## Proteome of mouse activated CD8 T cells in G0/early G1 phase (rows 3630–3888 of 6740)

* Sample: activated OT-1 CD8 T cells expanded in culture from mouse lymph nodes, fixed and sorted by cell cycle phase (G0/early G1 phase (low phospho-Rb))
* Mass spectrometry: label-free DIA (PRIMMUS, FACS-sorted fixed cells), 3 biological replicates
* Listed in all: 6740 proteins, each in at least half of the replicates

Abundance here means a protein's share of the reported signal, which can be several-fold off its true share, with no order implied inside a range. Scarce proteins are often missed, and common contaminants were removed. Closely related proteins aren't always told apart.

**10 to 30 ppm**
gene,protein name
Abcb10,"ATP-binding cassette sub-family B member 10, mitochondrial"
Acot8,Acyl-coenzyme A thioesterase 8
Acox3,Peroxisomal acyl-coenzyme A oxidase 3
Adi1,Acireductone dioxygenase
Adprs,ADP-ribosylhydrolase ARH3
Akr1c13,Aldo-keto reductase family 1 member C13
Aldh7a1,Alpha-aminoadipic semialdehyde dehydrogenase
Alg2,"Alpha-1,3/1,6-mannosyltransferase ALG2"
Anapc7,Anaphase-promoting complex subunit 7
Ano10,Anoctamin-10
Arap2,"Arf-GAP with Rho-GAP domain, ANK repeat and PH domain-containing protein 2"
Arhgef7,Rho guanine nucleotide exchange factor 7
Arl6ip4,ADP-ribosylation factor-like protein 6-interacting protein 4
Ascc3,Activating signal cointegrator 1 complex subunit 3
Aspscr1,Tether containing UBX domain for GLUT4
Atg2b,Autophagy-related protein 2 homolog B
Babam1,BRISC and BRCA1-A complex member 1
Baiap2,BAR/IMD domain-containing adapter protein 2
Bccip,BRCA2 and CDKN1A-interacting protein
Bnip1,Vesicle transport protein SEC20
Brms1,Breast cancer metastasis-suppressor 1 homolog
Btla,B- and T-lymphocyte attenuator
Carhsp1,Calcium-regulated heat stable protein 1
Carmil2,"Capping protein, Arp2/3 and myosin-I linker protein 2"
Ccdc88a,Girdin
Cd6,T-cell differentiation antigen CD6
Cd82,CD82 antigen
Cd84,SLAM family member 5
Cd99,CD99 antigen
Cdc27,Cell division cycle protein 27 homolog
Cdca7l,Cell division cycle-associated 7-like protein
Cdk12,Cyclin-dependent kinase 12
Cdk17,Cyclin-dependent kinase 17
Cdkn2aipnl,CDKN2AIP N-terminal-like protein
Cenpc,Centromere protein C
Chd1l,Chromodomain-helicase-DNA-binding protein 1-like
Clybl,"Citramalyl-CoA lyase, mitochondrial"
Cmpk2,"UMP-CMP kinase 2, mitochondrial"
Cntrl,Centriolin
Coa7,Cytochrome c oxidase assembly factor 7
Cog2,Conserved oligomeric Golgi complex subunit 2
Cog3,Conserved oligomeric Golgi complex subunit 3
Cog6,Conserved oligomeric Golgi complex subunit 6
Cog7,Conserved oligomeric Golgi complex subunit 7
Cog8,Conserved oligomeric Golgi complex subunit 8
Cpsf4,Cleavage and polyadenylation specificity factor subunit 4
Cpt1a,"Carnitine O-palmitoyltransferase 1, liver isoform"
Creg1,Protein CREG1
Cstf2t,Cleavage stimulation factor subunit 2 tau variant
Cth,Cystathionine gamma-lyase
Ctla2a,Protein CTLA-2-alpha
Ctnna1,Catenin alpha-1
Cyfip1,Cytoplasmic FMR1-interacting protein 1
Dars2,"Aspartate--tRNA ligase, mitochondrial"
Dcp1b,mRNA-decapping enzyme 1B
Dcun1d1,DCN1-like protein 1
Dennd4c,DENN domain-containing protein 4C
Derpc,Decreased expression in renal and prostate cancer protein
Dgcr8,Microprocessor complex subunit DGCR8
Dhrs13,Dehydrogenase/reductase SDR family member 13
Dnajc17,DnaJ homolog subfamily C member 17
Dnajc24,DnaJ homolog subfamily C member 24
Dok1,Docking protein 1
DSCC1,Sister chromatid cohesion protein DCC1
Dtd1,D-aminoacyl-tRNA deacylase 1
Dync2i1,Cytoplasmic dynein 2 intermediate chain 1
Eef1akmt1,EEF1A lysine methyltransferase 1
Ehmt2,Histone-lysine N-methyltransferase EHMT2
Eif2d,Eukaryotic translation initiation factor 2D
Engase,Cytosolic endo-beta-N-acetylglucosaminidase
Epm2aip1,EPM2A-interacting protein 1
Ercc3,General transcription and DNA repair factor IIH helicase/translocase subunit XPB
Ets1,Protein C-ets-1
Faah,Fatty-acid amide hydrolase 1
Fbxo28,F-box only protein 28
Fhip2a,FHF complex subunit HOOK interacting protein 2A
Fkbp11,Peptidyl-prolyl cis-trans isomerase FKBP11
Gadd45gip1,Large ribosomal subunit protein mL64
Gins3,DNA replication complex GINS protein PSF3
Gipc1,PDZ domain-containing protein GIPC1
Glmn,Glomulin
Glrx5,"Glutaredoxin-related protein 5, mitochondrial"
Gmeb1,Glucocorticoid modulatory element-binding protein 1
Gon4l,GON-4-like protein
Gpatch11,G patch domain-containing protein 11
Gpatch4,G patch domain-containing protein 4
Gprin3,G protein-regulated inducer of neurite outgrowth 3
Grm1,Metabotropic glutamate receptor 1
Gstz1,Maleylacetoacetate isomerase
Gtf2h3,General transcription factor IIH subunit 3
Gtf3c1,General transcription factor 3C polypeptide 1
Gtf3c2,General transcription factor 3C polypeptide 2
Gyg1,Glycogenin-1
Hdac3,Histone deacetylase 3
Hdac6,Protein deacetylase HDAC6
Hdhd5,Haloacid dehalogenase-like hydrolase domain-containing 5
Hsd17b11,Estradiol 17-beta-dehydrogenase 11
Hsdl1,Inactive hydroxysteroid dehydrogenase-like protein 1
Ifrd2,Interferon-related developmental regulator 2
Il12rb1,Interleukin-12 receptor subunit beta-1
Ipo8,Importin-8
Itch,E3 ubiquitin-protein ligase Itchy
Itpk1,Inositol-tetrakisphosphate 1-kinase
Itpr3,"Inositol 1,4,5-trisphosphate-gated calcium channel ITPR3"
Kat6a,Histone acetyltransferase KAT6A
Kiaa2013,Uncharacterized protein KIAA2013
Kif1b,Kinesin-like protein KIF1B
Lactb,"Serine beta-lactamase-like protein LACTB, mitochondrial"
Lancl2,LanC-like protein 2
Lclat1,Lysocardiolipin acyltransferase 1
Lonp2,"Lon protease homolog 2, peroxisomal"
Lpcat4,Lysophospholipid acyltransferase LPCAT4
Lrch1,Leucine-rich repeat and calponin homology domain-containing protein 1
Lrpap1,Alpha-2-macroglobulin receptor-associated protein
Man2b2,Epididymis-specific alpha-mannosidase
Mapk9,Mitogen-activated protein kinase 9
Mcl1,Induced myeloid leukemia cell differentiation protein Mcl-1 homolog
Med24,Mediator of RNA polymerase II transcription subunit 24
Mettl13,eEF1A lysine and N-terminal methyltransferase
Mpc2,Mitochondrial pyruvate carrier 2
Mphosph6,M-phase phosphoprotein 6
Mpp2,MAGUK p55 subfamily member 2
Mrpl16,Large ribosomal subunit protein uL16m
Mrpl48,Large ribosomal subunit protein mL48
Mrpl53,Large ribosomal subunit protein mL53
Mrps2,Small ribosomal subunit protein uS2m
Mrps33,Small ribosomal subunit protein mS33
Mrps35,Small ribosomal subunit protein mS35
Msl1,Male-specific lethal 1 homolog
Mtch1,Mitochondrial carrier homolog 1
Mtpap,"Poly(A) RNA polymerase, mitochondrial"
Mtx2,Metaxin-2
Nab2,NGFI-A-binding protein 2
Ncoa3,Nuclear receptor coactivator 3
Ndufv3,"NADH dehydrogenase [ubiquinone] flavoprotein 3, mitochondrial"
Nfkbia,NF-kappa-B inhibitor alpha
Nipsnap2,Protein NipSnap homolog 2
Nisch,Nischarin
Noa1,Nitric oxide-associated protein 1
Npc1,NPC intracellular cholesterol transporter 1
Nsmce1,Non-structural maintenance of chromosomes element 1 homolog
Nufip1,FMR1-interacting protein NUFIP1
Odr4,Protein odr-4 homolog
Orc3,Origin recognition complex subunit 3
Osbpl11,Oxysterol-binding protein-related protein 11
Osbpl9,Oxysterol-binding protein-related protein 9
Otud6b,Deubiquitinase OTUD6B
Paip1,Polyadenylate-binding protein-interacting protein 1
Parp12,Protein mono-ADP-ribosyltransferase PARP12
Parp4,Protein mono-ADP-ribosyltransferase PARP4
Patl1,Protein PAT1 homolog 1
Pcif1,mRNA (2'-O-methyladenosine-N(6)-)-methyltransferase
Pdrg1,p53 and DNA damage-regulated protein 1
Phc2,Polyhomeotic-like protein 2
Phip,PH-interacting protein
Pik3r5,Phosphoinositide 3-kinase regulatory subunit 5
Pitpnc1,Cytoplasmic phosphatidylinositol transfer protein 1
Pitpnm1,Membrane-associated phosphatidylinositol transfer protein 1
Polr3e,DNA-directed RNA polymerase III subunit RPC5
Pon2,Serum paraoxonase/arylesterase 2
Pop4,Ribonuclease P protein subunit p29
Ppa2,"Inorganic pyrophosphatase 2, mitochondrial"
Ppm1a,Protein phosphatase 1A
Ppp2r2d,Serine/threonine-protein phosphatase 2A 55 kDa regulatory subunit B delta isoform
Ppp4r1,Serine/threonine-protein phosphatase 4 regulatory subunit 1
Prkcb,Protein kinase C beta type
Prpf39,Pre-mRNA-processing factor 39
Psrc1,Proline/serine-rich coiled-coil protein 1
Ptcd2,"Pentatricopeptide repeat-containing protein 2, mitochondrial"
Ptpra,Receptor-type tyrosine-protein phosphatase alpha
Pusl1,tRNA pseudouridine synthase-like 1
Q8R3Y5,Uncharacterized protein C19orf47 homolog
Q9CRC3,UPF0235 protein C15orf40 homolog
Rad23a,UV excision repair protein RAD23 homolog A
Rad51,DNA repair protein RAD51 homolog 1
Rbl2,Retinoblastoma-like protein 2
Rbm12b2,RNA-binding protein 12B-B
Rhof,Rho-related GTP-binding protein RhoF
Riok2,Serine/threonine-protein kinase RIO2
Riok3,Serine/threonine-protein kinase RIO3
Rnf126,E3 ubiquitin-protein ligase RNF126
Rpusd2,Pseudouridylate synthase RPUSD2
Rxrb,Retinoic acid receptor RXR-beta
Samd1,Sterile alpha motif domain-containing protein 1
Sap130,Histone deacetylase complex subunit SAP130
Scarb1,Scavenger receptor class B member 1
Scly,Selenocysteine lyase
Senp1,Sentrin-specific protease 1
Serpinb1a,Leukocyte elastase inhibitor A
Sfr1,Swi5-dependent recombination DNA repair protein 1 homolog
Sigirr,Single Ig IL-1-related receptor
Sik3,Serine/threonine-protein kinase SIK3
Skap1,Src kinase-associated phosphoprotein 1
Slc20a1,Sodium-dependent phosphate transporter 1
Slc25a13,"Electrogenic aspartate/glutamate antiporter SLC25A13, mitochondrial"
Slc35b2,Adenosine 3'-phospho 5'-phosphosulfate transporter 1
Slc38a10,Solute carrier family 38 member 10
Smarca2,SWI/SNF-related matrix-associated actin-dependent regulator of chromatin subfamily A member 2
Smc6,Structural maintenance of chromosomes protein 6
Soat1,Sterol O-acyltransferase 1
Spag9,C-Jun-amino-terminal kinase-interacting protein 4
Spen,Msx2-interacting protein
Spg21,Maspardin
Sphk2,Sphingosine kinase 2
Srgap2,SLIT-ROBO Rho GTPase-activating protein 2
Stam,Signal transducing adapter molecule 1
Stat2,Signal transducer and activator of transcription 2
Strbp,Spermatid perinuclear RNA-binding protein
Stx18,Syntaxin-18
Stx5,Syntaxin-5
Taf10,Transcription initiation factor TFIID subunit 10
Taf12,Transcription initiation factor TFIID subunit 12
Tasor,Protein TASOR
Tbk1,Serine/threonine-protein kinase TBK1
Terf2ip,Telomeric repeat-binding factor 2-interacting protein 1
Tex30,Testis-expressed protein 30
Tfb1m,"Dimethyladenosine transferase 1, mitochondrial"
Tigar,"Fructose-2,6-bisphosphatase TIGAR"
Timm22,Mitochondrial import inner membrane translocase subunit Tim22
Timm29,Mitochondrial import inner membrane translocase subunit Tim29
Tm9sf1,Transmembrane 9 superfamily member 1
Tmem11,"Transmembrane protein 11, mitochondrial"
Tmem167a,Protein kish-A
Tmem59,Transmembrane protein 59
Tmem70,"Transmembrane protein 70, mitochondrial"
Tnfrsf1b,Tumor necrosis factor receptor superfamily member 1B
Tnks1bp1,182 kDa tankyrase-1-binding protein
Tomm7,Mitochondrial import receptor subunit TOM7 homolog
Tpx2,Targeting protein for Xklp2
Traf6,TNF receptor-associated factor 6
Tram1,Translocating chain-associated membrane protein 1
Trappc11,Trafficking protein particle complex subunit 11
Trappc9,Trafficking protein particle complex subunit 9
Trim33,E3 ubiquitin-protein ligase TRIM33
Trmt10c,tRNA methyltransferase 10 homolog C
Tspo,Translocator protein
Ube2a,Ubiquitin-conjugating enzyme E2 A
Ubp1,Upstream-binding protein 1
Ubqln2,Ubiquilin-2
Uchl1,Ubiquitin carboxyl-terminal hydrolase isozyme L1
Ufsp2,Ufm1-specific protease 2
Uqcrh,"Cytochrome b-c1 complex subunit 6, mitochondrial"
Usp16,Ubiquitin carboxyl-terminal hydrolase 16
Usp36,Ubiquitin carboxyl-terminal hydrolase 36
Vars2,"Valine--tRNA ligase, mitochondrial"
Vps13a,Intermembrane lipid transfer protein VPS13A
Vps26c,Vacuolar protein sorting-associated protein 26C
Vps41,Vacuolar protein sorting-associated protein 41 homolog
Vps50,Syndetin
Vps72,Vacuolar protein sorting-associated protein 72 homolog
Vwa8,von Willebrand factor A domain-containing protein 8
Wbp4,WW domain-binding protein 4
Wdr37,WD repeat-containing protein 37
Wdr76,WD repeat-containing protein 76
Zbtb7a,Zinc finger and BTB domain-containing protein 7A
Znf148,Zinc finger protein 148
Znf281,Zinc finger protein 281
Znf830,Zinc finger protein 830
Zwint,Outer kinetochore KNL1 complex subunit ZWINT